EIF3I, Eukaryotic translation initiation factor 3 subunit I in Felis catus

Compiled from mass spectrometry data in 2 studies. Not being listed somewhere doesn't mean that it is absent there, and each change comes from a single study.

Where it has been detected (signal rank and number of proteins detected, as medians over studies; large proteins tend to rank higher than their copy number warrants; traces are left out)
renal cortex: #1100 of 2600 (1 study)
renal medulla: #1200 of 2400 (1 study)
oocytes: #2000 of 3200 (1 study)